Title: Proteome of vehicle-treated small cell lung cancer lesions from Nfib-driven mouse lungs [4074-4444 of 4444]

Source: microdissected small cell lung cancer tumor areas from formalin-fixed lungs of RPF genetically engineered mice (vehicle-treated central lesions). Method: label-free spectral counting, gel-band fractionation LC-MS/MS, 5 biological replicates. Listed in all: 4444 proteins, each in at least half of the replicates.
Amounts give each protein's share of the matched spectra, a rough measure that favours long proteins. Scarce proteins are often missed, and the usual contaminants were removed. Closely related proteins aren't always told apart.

Protein phosphatase 1E (Ppm1e): 11 ppm; Ethylmalonyl-CoA decarboxylase (Echdc1): 11 ppm; Growth factor receptor-bound protein 7 (Grb7): 11 ppm; Fructose-2,6-bisphosphatase TIGAR (Tigar): 11 ppm; RNA guanine-N7 methyltransferase activating subunit (Ramac): 11 ppm; Lysosomal acid phosphatase (Acp2): 11 ppm; Iron-sulfur cluster assembly 2 homolog, mitochondrial (Isca2): 11 ppm; Protein FAM136A (Fam136a): 11 ppm; Small ribosomal subunit protein mS40 (Mrps18b): 11 ppm; WD repeat-containing protein 13 (Wdr13): 11 ppm; Notchless protein homolog 1 (Nle1): 11 ppm; Exocyst complex component 3 (Exoc3): 11 ppm; Caspase-7 (Casp7): 11 ppm; Vacuolar protein sorting-associated protein 33B (Vps33b): 11 ppm; Golgi phosphoprotein 3 (Golph3): 11 ppm; Peroxisomal acyl-coenzyme A oxidase 3 (Acox3): 11 ppm; Ataxin-7-like protein 3B (Atxn7l3b): 11 ppm; Beta-galactosidase (Glb1): 11 ppm; Origin recognition complex subunit 4 (Orc4): 11 ppm; ATP-dependent DNA helicase DDX11 (Ddx11): 11 ppm; DNA replication complex GINS protein PSF2 (Gins2): 11 ppm; Plasmalemma vesicle-associated protein (Plvap): 11 ppm; Ribosome biogenesis regulatory protein homolog (Rrs1): 11 ppm; Junctional adhesion molecule A (F11r): 11 ppm; Transcription intermediary factor 1-alpha (Trim24): 11 ppm; EEIG family member 2 (Eeig2): 11 ppm.
Sin3 histone deacetylase corepressor complex component SDS3 (Suds3): 11 ppm; Mitochondrial carnitine/acylcarnitine carrier protein (Slc25a20): 11 ppm; tRNA selenocysteine 1-associated protein 1 (Trnau1ap): 11 ppm; CXXC-type zinc finger protein 5 (Cxxc5): 11 ppm; Beclin-1 (Becn1): 11 ppm; Rho GTPase-activating protein 21 (Arhgap21): 11 ppm; Hyaluronan mediated motility receptor (Hmmr): 11 ppm; C-X-C chemokine receptor type 4 (Cxcr4): 11 ppm; Transmembrane 9 superfamily member 4 (Tm9sf4): 11 ppm; Probable ATP-dependent RNA helicase DDX59 (Ddx59): 11 ppm; DNA-directed RNA polymerases I and III subunit RPAC2 (Polr1d): 11 ppm; Serine palmitoyltransferase 1 (Sptlc1): 11 ppm; Platelet glycoprotein Ib alpha chain (Gp1ba): 11 ppm; Ubiquitin carboxyl-terminal hydrolase MINDY-2 (Mindy2): 11 ppm; BET1-like protein (Bet1l): 11 ppm; Formin-binding protein 1 (Fnbp1): 11 ppm; SPRY domain-containing protein 4 (Spryd4): 11 ppm; Heparan sulfate 2-O-sulfotransferase 1 (Hs2st1): 11 ppm; 40-kDa huntingtin-associated protein (F8a1): 11 ppm; WD repeat and FYVE domain-containing protein 1 (Wdfy1): 11 ppm; Oxysterol-binding protein-related protein 10 (Osbpl10): 11 ppm; CAP-Gly domain-containing linker protein 2 (Clip2): 11 ppm; Serum paraoxonase/arylesterase 2 (Pon2): 11 ppm; Sorting nexin-27 (Snx27): 11 ppm; PHD finger protein 23 (Phf23): 11 ppm; Protein XRP2 (Rp2): 11 ppm.
Germinal-center associated nuclear protein (Mcm3ap): 11 ppm; COX assembly mitochondrial protein 2 homolog (Cmc2): 11 ppm; BPTF-associated chromatin complex component 1 (Bacc1): 11 ppm; E3 ubiquitin-protein ligase AMFR (Amfr): 11 ppm; Ankyrin repeat and MYND domain-containing protein 2 (Ankmy2): 11 ppm; Fibronectin type III and SPRY domain-containing protein 1 (Fsd1): 11 ppm; PHD finger protein 10 (Phf10): 11 ppm; Lysosomal Pro-X carboxypeptidase (Prcp): 11 ppm; Glutamate-rich WD repeat-containing protein 1 (Grwd1): 11 ppm; Very-long-chain (3R)-3-hydroxyacyl-CoA dehydratase 2 (Hacd2): 11 ppm; Small G protein signaling modulator 1 (Sgsm1): 11 ppm; Nuclear envelope pore membrane protein POM 121 (Pom121): 11 ppm; Bcl-2-like protein 1 (Bcl2l1): 11 ppm; Complement component C1q receptor (Cd93): 11 ppm; Ethanolamine-phosphate cytidylyltransferase (Pcyt2): 11 ppm; Centrin-3 (Cetn3): 11 ppm; Ubiquitin-like modifier-activating enzyme ATG7 (Atg7): 11 ppm; Kinetochore protein NDC80 homolog (Ndc80): 11 ppm; Major urinary protein 2 (Mup2/Mup5): 11 ppm; Iron-sulfur clusters transporter ABCB7, mitochondrial (Abcb7): 11 ppm; Estradiol 17-beta-dehydrogenase 11 (Hsd17b11): 11 ppm; UDP-glucuronosyltransferase 1A6 (Ugt1a6/Ugt1a9/Ugt1a2/…): 11 ppm; ADP-ribosylation factor-like protein 6-interacting protein 6 (Arl6ip6): 11 ppm; Suppressor of IKBKE 1 (Sike1): 11 ppm; Anoctamin-6 (Ano6): 11 ppm; Peroxynitrite isomerase THAP4 (Thap4): 11 ppm.
Ribonuclease P protein subunit p38 (Rpp38): 11 ppm; Thiamine-triphosphatase (Thtpa): 11 ppm; Arf-GAP with coiled-coil, ANK repeat and PH domain-containing protein 2 (Acap2): 11 ppm; ER membrane protein complex subunit 10 (Emc10): 11 ppm; Calcium-binding protein 39-like (Cab39l): 11 ppm; Ubiquitin-conjugating enzyme E2 R1 (Cdc34): 11 ppm; Catechol O-methyltransferase domain-containing protein 1 (Comtd1): 11 ppm; Mitochondrial import inner membrane translocase subunit Tim10 (Timm10): 11 ppm; Upstream-binding protein 1 (Ubp1): 11 ppm; Mitochondrial import receptor subunit TOM6 homolog (Tomm6): 11 ppm; Deoxyribose-phosphate aldolase (Dera): 11 ppm; Mitochondrial transcription rescue factor 1 (Mtres1): 11 ppm; Guanylate-binding protein 2 (Gbp2/Gbp1): 11 ppm; Zinc finger protein 280C (Znf280c): 11 ppm; RING-box protein 2 (Rnf7): 11 ppm; Allograft inflammatory factor 1 (Aif1): 11 ppm; Lysosomal phospholipase A and acyltransferase (Pla2g15): 11 ppm; Terminal uridylyltransferase 7 (Tut7): 11 ppm; Cyclin-dependent kinase 17 (Cdk17): 11 ppm; Bromodomain-containing protein 9 (Brd9): 11 ppm; Bax inhibitor 1 (Tmbim6): 11 ppm; Serine/Arginine-related protein 53 (Rsrc1): 11 ppm; BRCA2-interacting transcriptional repressor EMSY (Emsy): 11 ppm; Golgi phosphoprotein 3-like (Golph3l): 11 ppm; Cyclin-dependent kinase 7 (Cdk7/Dclk3): 11 ppm; Eosinophil cationic protein 2 (Ear2): 11 ppm.
Mediator of RNA polymerase II transcription subunit 23 (Med23): 11 ppm; Selenide, water dikinase 2 (Sephs2): 11 ppm; Cadherin-5 (Cdh5): 11 ppm; Steroid receptor RNA activator 1 (Sra1): 11 ppm; Mitogen-activated protein kinase 12 (Mapk12): 11 ppm; Transmembrane protein 119 (Tmem119): 11 ppm; Translation machinery-associated protein 16 (Tma16): 11 ppm; Immunoglobulin kappa chain variable 6-17 (Igkv6-17): 11 ppm; U3 small nucleolar ribonucleoprotein protein IMP4 (Imp4): 11 ppm; Guanine nucleotide-binding protein subunit alpha-14 (Gna14): 11 ppm; Cyclin-dependent kinase 2-associated protein 1 (Cdk2ap1/Cdk2ap2): 11 ppm; EH domain-binding protein 1 (Ehbp1): 11 ppm; Major facilitator superfamily domain-containing protein 10 (Mfsd10): 11 ppm; Serine/threonine-protein kinase 25 (Stk25): 11 ppm; GRIP and coiled-coil domain-containing protein 2 (Gcc2): 11 ppm; Protein PAT1 homolog 1 (Patl1): 11 ppm; Protein Daple (Ccdc88c): 11 ppm; ADP-ribosylation factor-binding protein GGA2 (Gga2/Gga3): 11 ppm; Phosphatidylinositol 3-kinase catalytic subunit type 3 (Pik3c3): 11 ppm; Apolipoprotein D (Apod): 11 ppm; CTTNBP2 N-terminal-like protein (Cttnbp2nl): 11 ppm; DnaJ homolog subfamily B member 4 (Dnajb4): 11 ppm; Syntaxin-1B (Stx1b): 11 ppm; Histone acetyltransferase KAT6A (Kat6a): 11 ppm; E3 ubiquitin-protein ligase listerin (Ltn1): 11 ppm; Zinc finger C2HC domain-containing protein 1A (Zc2hc1a): 11 ppm.
Intracellular hyaluronan-binding protein 4 (Habp4): 11 ppm; Solute carrier family 35 member D3 (Slc35d3): 11 ppm; COMM domain-containing protein 10 (Commd10): 11 ppm; Chitinase domain-containing protein 1 (Chid1): 11 ppm; Dimethyladenosine transferase 1, mitochondrial (Tfb1m): 11 ppm; Small ribosomal subunit protein bS1m (Mrps28): 11 ppm; Echinoderm microtubule-associated protein-like 1 (Eml1): 11 ppm; Dynein axonemal assembly factor 5 (Dnaaf5): 11 ppm; Histone acetyltransferase p300 (Ep300): 11 ppm; Protein phosphatase 1 regulatory subunit 1B (Ppp1r1b): 11 ppm; Intersectin-1 (Itsn1): 11 ppm; Ig kappa chain V-II region 7S34.1 (P01630): 11 ppm; DNA-directed RNA polymerase I subunit RPA1 (Polr1a): 11 ppm; Receptor-type tyrosine-protein phosphatase alpha (Ptpra): 11 ppm; Uncharacterized protein C1orf198 homolog (Q8C3W1): 11 ppm; 60S ribosomal export protein NMD3 (Nmd3): 11 ppm; Multimerin-2 (Mmrn2): 11 ppm; Retinal dehydrogenase 2 (Aldh1a2): 11 ppm; Beta-arrestin-1 (Arrb1): 11 ppm; Methyl-CpG-binding domain protein 2 (Mbd2): 11 ppm; Chromobox protein homolog 6 (Cbx6): 11 ppm; Spartin (Spart): 11 ppm; Adenylosuccinate synthetase isozyme 1 (Adss1): 11 ppm; Guanylate cyclase soluble subunit alpha-1 (Gucy1a1): 11 ppm; Pleckstrin (Plek): 11 ppm; Zinc finger protein 24 (Znf24): 11 ppm.
Exocyst complex component 1 (Exoc1): 11 ppm; Transcription factor ETV6 (Etv6): 11 ppm; Seizure 6-like protein 2 (Sez6l2): 11 ppm; Mediator of RNA polymerase II transcription subunit 1 (Med1): 11 ppm; Arginine-glutamic acid dipeptide repeats protein (Rere): 11 ppm; Sulfotransferase 2B1 (Sult2b1): 11 ppm; Ribonuclease 4 (Rnase4): 11 ppm; ATP-binding cassette sub-family F member 3 (Abcf3): 11 ppm; Dehydrogenase/reductase SDR family member 11 (Dhrs11): 11 ppm; Saccharopine dehydrogenase-like oxidoreductase (Sccpdh): 8.2 ppm; Cleavage and polyadenylation specificity factor subunit 4 (Cpsf4): 8.2 ppm; Prostaglandin F2 receptor negative regulator (Ptgfrn): 8.1 ppm; Cytosolic Fe-S cluster assembly factor NUBP1 (Nubp1): 8.1 ppm; Ribosome-recycling factor, mitochondrial (Mrrf): 8.1 ppm; Mitochondrial import inner membrane translocase subunit Tim8 A (Timm8a1/Timm8a2): 8.1 ppm; Platelet factor 4 (Pf4): 8.1 ppm; Cytoskeleton-associated protein 2-like (Ckap2l): 8.1 ppm; SRA stem-loop-interacting RNA-binding protein, mitochondrial (Slirp): 8.1 ppm; Death domain-associated protein 6 (Daxx): 8.1 ppm; Translational activator of cytochrome c oxidase 1 (Taco1): 8.1 ppm; U3 small nucleolar ribonucleoprotein protein IMP3 (Imp3): 8.1 ppm; Eukaryotic translation initiation factor 4E transporter (Eif4enif1): 8.1 ppm; Lanosterol synthase (Lss): 8.1 ppm; Large ribosomal subunit protein mL50 (Mrpl50): 8 ppm; OX-2 membrane glycoprotein (Cd200): 8 ppm; Ribonuclease P protein subunit p30 (Rpp30): 8 ppm.
Protein FAM118A (Fam118a): 8 ppm; Heat shock protein beta-8 (Hspb8): 8 ppm; Histone H2AX (H2ax): 8 ppm; Phosphatidylserine synthase 1 (Ptdss1): 8 ppm; 2-iminobutanoate/2-iminopropanoate deaminase (Rida): 8 ppm; Protein FAM32A (Fam32a): 8 ppm; DNA repair protein XRCC4 (Xrcc4): 8 ppm; SWI/SNF-related matrix-associated actin-dependent regulator of chromatin subfamily A member 2 (Smarca2): 7.6 ppm; Insulin-like growth factor-binding protein-like 1 (Igfbpl1): 7.6 ppm; Lysine-specific demethylase 5A (Kdm5a): 7.6 ppm; Glycophorin-C (Gypc): 7.6 ppm; Gamma-aminobutyric acid receptor-associated protein (Gabarap): 7.6 ppm; DDB1- and CUL4-associated factor 8 (Dcaf8): 7.6 ppm; Cytochrome c oxidase subunit 7C, mitochondrial (Cox7c): 7.6 ppm; tRNA (guanine(37)-N(1))-methyltransferase (Trmt5): 7.6 ppm; PI-PLC X domain-containing protein 3 (Plcxd3): 7.6 ppm; Glypican-6 (Gpc6): 7.6 ppm; Ashwin (Q922M7): 7.6 ppm; Protein numb homolog (Numb): 7.6 ppm; Small ribosomal subunit protein mS31 (Mrps31): 7.6 ppm; Solute carrier family 25 member 35 (Slc25a35): 7.6 ppm; Survival motor neuron protein (Smn1): 7.6 ppm; Transcription initiation factor TFIID subunit 1 (Taf1): 7.6 ppm; Dolichyl-diphosphooligosaccharide--protein glycosyltransferase subunit TUSC3 (Tusc3): 7.6 ppm; Transcription initiation factor IIA subunit 1 (Gtf2a1): 7.6 ppm; E3 ubiquitin-protein ligase Hakai (Cbll1): 7.6 ppm.
REST corepressor 2 (Rcor2): 7.6 ppm; Solute carrier family 7 member 14 (Slc7a14): 7.6 ppm; Sodium channel protein type 4 subunit alpha (Scn4a): 7.6 ppm; Endoplasmic reticulum lectin 1 (Erlec1): 7.6 ppm; Pachytene checkpoint protein 2 homolog (Trip13): 7.6 ppm; Polycystin-1-like protein 1 (Pkd1l1): 7.6 ppm; Branched-chain alpha-ketoacid dehydrogenase kinase (Bckdk): 7.6 ppm; Ubiquitin-conjugating enzyme E2 R2 (Ube2r2): 7.6 ppm; DNA-dependent protein kinase catalytic subunit (Prkdc): 7.6 ppm; Nectin-2 (Nectin2): 7.6 ppm; Cytoplasmic dynein 1 intermediate chain 1 (Dync1i1): 7.6 ppm; Ataxin-3 (Atxn3): 7.6 ppm; Transforming growth factor beta-1-induced transcript 1 protein (Tgfb1i1): 7.6 ppm; RNA-binding protein 34 (Rbm34): 7.6 ppm; Large ribosomal subunit protein uL3m (Mrpl3): 7.6 ppm; Adhesion G-protein coupled receptor G1 (Adgrg1): 7.6 ppm; Transcription factor 20 (Tcf20): 7.6 ppm; Nesprin-1 (Syne1): 7.6 ppm; ATP-dependent RNA helicase SUPV3L1, mitochondrial (Supv3l1): 7.6 ppm; Ribosomal biogenesis protein LAS1L (Las1l): 7.6 ppm; Rapamycin-insensitive companion of mTOR (Rictor): 7.5 ppm; Agrin (Agrn): 7.5 ppm; ATP-dependent 6-phosphofructokinase, muscle type (Pfkm): 7.5 ppm; Geranylgeranyl transferase type-2 subunit alpha (Rabggta): 7.5 ppm; Anaphase-promoting complex subunit CDC26 (Cdc26): 7.5 ppm; Zinc finger E-box-binding homeobox 2 (Zeb2): 7.5 ppm.
Nucleoside diphosphate kinase homolog 7 (Nme7): 7.5 ppm; NHL repeat-containing protein 3 (Nhlrc3): 7.5 ppm; Trafficking protein particle complex subunit 4 (Trappc4): 7.5 ppm; Cytochrome c oxidase assembly protein COX20, mitochondrial (Cox20): 7.5 ppm; Ig kappa chain V-III region PC 2880/PC 1229 (P01654): 7.5 ppm; NPC intracellular cholesterol transporter 1 (Npc1): 7.5 ppm; Lysine-specific demethylase 4B (Kdm4b): 7.5 ppm; Serine/threonine-protein kinase TBK1 (Tbk1): 7.5 ppm; Gasdermin-E (Gsdme): 7.5 ppm; Protein FAM177A1 (Fam177a1): 7.5 ppm; NAD-dependent protein deacylase sirtuin-6 (Sirt6): 7.5 ppm; YTH domain-containing family protein 1 (Ythdf1): 7.5 ppm; Immunoglobulin kappa chain variable 9-120 (Igkv9-120): 7.5 ppm; Cullin-7 (Cul7/Cul9): 7.5 ppm; Fibronectin type-III domain-containing protein 3A (Fndc3a): 7.5 ppm; Nucleolar protein 14 (Nop14): 7.5 ppm; Transmembrane protein 245 (Tmem245): 7.5 ppm; GA-binding protein subunit beta-1 (Gabpb1): 7.5 ppm; Flavin-containing monooxygenase 1 (Fmo1): 7.5 ppm; Single-stranded DNA-binding protein 3 (Ssbp3/Ssbp2): 7.5 ppm; Spliceosome-associated protein CWC27 homolog (Cwc27): 7.5 ppm; Cyclin-A2 (Ccna2): 7.5 ppm; Tripartite motif-containing protein 3 (Trim3): 7.5 ppm; Lethal(2) giant larvae protein homolog 1 (Llgl1): 7.5 ppm; Ral GTPase-activating protein subunit beta (Ralgapb): 7.5 ppm; Procollagen-lysine,2-oxoglutarate 5-dioxygenase 2 (Plod2): 7.5 ppm.
Serine/threonine-protein phosphatase CPPED1 (Cpped1): 7.5 ppm; NF-kappa-B essential modulator (Ikbkg): 7.5 ppm; Protein SDA1 homolog (Sdad1): 7.5 ppm; Islet cell autoantigen 1 (Ica1): 7.5 ppm; Oxysterol-binding protein-related protein 1 (Osbpl1a): 7.5 ppm; Pyridoxine-5'-phosphate oxidase (Pnpo): 7.5 ppm; Biogenesis of lysosome-related organelles complex 1 subunit 2 (Bloc1s2): 7.5 ppm; Neurofascin (Nfasc): 7.5 ppm; Nuclear receptor-binding protein 2 (Nrbp2): 7.5 ppm; Mediator of RNA polymerase II transcription subunit 12 (Med12): 7.5 ppm; Inositol monophosphatase 2 (Impa2): 7.5 ppm; Zinc finger protein 771 (Znf771): 7.5 ppm; Glutamate receptor 2 (Gria2/Gria3/Gria4): 7.5 ppm; tRNA (adenine(58)-N(1))-methyltransferase non-catalytic subunit TRM6 (Trmt6): 7.5 ppm; Phospholipid-transporting ATPase 11C (Atp11c): 7.5 ppm; Thioredoxin, mitochondrial (Txn2): 7.5 ppm; Aldehyde oxidase 3 (Aox3/Aox4): 7.5 ppm; Pro-interleukin-16 (Il16): 7.5 ppm; Caspase-2 (Casp2): 7.5 ppm; UPF0688 protein C1orf174 homolog (Q80WR5): 7.5 ppm; Vam6/Vps39-like protein (Vps39): 7.4 ppm; Epidermal growth factor receptor substrate 15 (Eps15): 7.4 ppm; B-cell lymphoma/leukemia 10 (Bcl10): 7.4 ppm; E3 ubiquitin-protein ligase UHRF2 (Uhrf2): 7.4 ppm; Serine/threonine-protein phosphatase 2A 56 kDa regulatory subunit alpha isoform (Ppp2r5a): 7.4 ppm; LYR motif-containing protein 9 (Lyrm9): 7.4 ppm.
Cytosolic iron-sulfur assembly component 3 (Ciao3): 7.4 ppm; Nonsense-mediated mRNA decay factor SMG7 (Smg7): 7.4 ppm; Centromere protein C (Cenpc): 7.4 ppm; TOM1-like protein 1 (Tom1l1): 7.4 ppm; Transmembrane 9 superfamily member 2 (Tm9sf2): 7.4 ppm; ARF GTPase-activating protein GIT2 (Git2): 7.4 ppm; H-2 class II histocompatibility antigen gamma chain (Cd74): 7.4 ppm; Antigen peptide transporter 2 (Tap2): 7.4 ppm; Transmembrane and ubiquitin-like domain-containing protein 1 (Tmub1): 7.4 ppm; Lysophosphatidic acid phosphatase type 6 (Acp6): 7.4 ppm; Mixed lineage kinase domain-like protein (Mlkl): 7.4 ppm; Rab effector Noc2 (Rph3al): 7.4 ppm; Guanine nucleotide-binding protein G(I)/G(S)/G(O) subunit gamma-4 (Gng4): 7.4 ppm; Protein O-glucosyltransferase 1 (Poglut1): 7.4 ppm; Zinc finger protein 592 (Znf592): 7.4 ppm; Glycogen [starch] synthase, muscle (Gys1): 7.4 ppm; Dedicator of cytokinesis protein 2 (Dock2): 7.4 ppm; Beta-mannosidase (Manba): 7.4 ppm; Melanoma inhibitory activity protein 2 (Mia2): 7.4 ppm; 5'-nucleotidase (Nt5e): 7.4 ppm; von Willebrand factor (Vwf): 7.4 ppm; N(6)-adenosine-methyltransferase catalytic subunit METTL3 (Mettl3): 7.4 ppm; Intraflagellar transport protein 74 homolog (Ift74): 7.4 ppm; Extracellular calcium-sensing receptor (Casr): 7.4 ppm; Sodium bicarbonate cotransporter 3 (Slc4a7): 7.4 ppm; E3 ubiquitin-protein ligase TTC3 (Ttc3): 7.4 ppm.
M-phase phosphoprotein 6 (Mphosph6): 7.4 ppm; Vacuolar fusion protein CCZ1 homolog (Ccz1): 7.4 ppm; Lysine-specific demethylase 5C (Kdm5c/Kdm5d): 7.4 ppm; Unconventional myosin-IXb (Myo9b): 7.4 ppm; GMP reductase 2 (Gmpr2/Gmpr): 7.4 ppm; WASH complex subunit 4 (Washc4): 7.3 ppm; Latent-transforming growth factor beta-binding protein 2 (Ltbp2): 7.3 ppm; Max-binding protein MNT (Mnt): 7.3 ppm; Signal peptide peptidase-like 2A (Sppl2a): 7.3 ppm; Ankyrin repeat and LEM domain-containing protein 2 (Ankle2): 7.3 ppm; Sorting nexin-17 (Snx17): 7.3 ppm; Transcriptional adapter 1 (Tada1): 7.3 ppm; Rap guanine nucleotide exchange factor 2 (Rapgef2): 7.3 ppm; HAUS augmin-like complex subunit 5 (Haus5): 7.3 ppm; Protein TANC1 (Tanc1): 7.3 ppm; Large ribosomal subunit protein uL18m (Mrpl18): 7.3 ppm; Growth hormone-inducible transmembrane protein (Ghitm): 7.3 ppm; D-2-hydroxyglutarate dehydrogenase, mitochondrial (D2hgdh): 7.3 ppm; Glial fibrillary acidic protein (Gfap): 7.3 ppm; Protein Noxp20 (Fam114a1): 7.3 ppm; Glycosaminoglycan xylosylkinase (Fam20b): 7.3 ppm; HAUS augmin-like complex subunit 1 (Haus1): 7.3 ppm; Protein adenylyltransferase SelO, mitochondrial (Selenoo): 7.3 ppm; MAX gene-associated protein (Mga): 7.3 ppm; Mesoderm-specific transcript protein (Mest): 7.3 ppm; Interferon-induced 35 kDa protein homolog (Ifi35): 7.3 ppm.
Protein O-mannosyl-transferase TMTC3 (Tmtc3): 7.3 ppm; Synaptopodin (Synpo): 7.3 ppm; KIF-binding protein (Kifbp): 7.3 ppm; Receptor expression-enhancing protein 6 (Reep6): 7.3 ppm; Peroxisomal trans-2-enoyl-CoA reductase (Pecr): 7.3 ppm; SH3 domain-binding protein 1 (Sh3bp1): 7.3 ppm; Fibulin-2 (Fbln2): 7.3 ppm; 3'-5' RNA helicase YTHDC2 (Ythdc2): 7.3 ppm; Coiled-coil domain-containing protein 137 (Ccdc137): 7.3 ppm; Selenoprotein S (Selenos): 7.3 ppm; 2-(3-amino-3-carboxypropyl)histidine synthase subunit 1 (Dph1): 7.3 ppm; Syntaxin-17 (Stx17): 7.3 ppm; Signal peptidase complex catalytic subunit SEC11C (Sec11c): 7.3 ppm; Protein CBFA2T3 (Cbfa2t3/Runx1t1): 7.3 ppm; Phosphatidylinositol 4-phosphate 3-kinase C2 domain-containing subunit alpha (Pik3c2a): 7.3 ppm; 3-ketodihydrosphingosine reductase (Kdsr): 7.3 ppm; N-alpha-acetyltransferase 20 (Naa20): 7.3 ppm; T-cell-specific guanine nucleotide triphosphate-binding protein 1 (Tgtp1/Tgtp2): 7.3 ppm; B-cell receptor-associated protein 29 (Bcap29): 7.3 ppm; U6 snRNA-associated Sm-like protein LSm1 (Lsm1): 7.3 ppm; Iron-sulfur cluster assembly 1 homolog, mitochondrial (Isca1): 7.3 ppm; Regulator of G-protein signaling 10 (Rgs10): 7.3 ppm; Large ribosomal subunit protein mL62 (Mrpl58): 7.3 ppm; Nucleolar protein 10 (Nol10): 7.3 ppm; Ubiquitin carboxyl-terminal hydrolase 34 (Usp34): 7.3 ppm; RNA-binding protein NOB1 (Nob1): 7.3 ppm.
Zinc finger protein 629 (Znf629): 7.3 ppm; Autophagy-related protein 16-1 (Atg16l1): 7.3 ppm; Solute carrier family 12 member 7 (Slc12a7): 7.3 ppm; Cell division cycle-associated 7-like protein (Cdca7l): 7.3 ppm; Magnesium transporter MRS2 homolog, mitochondrial (Mrs2): 7.3 ppm; Sentrin-specific protease 3 (Senp3): 7.3 ppm; Kinesin-like protein KIF13A (Kif13a): 7.3 ppm.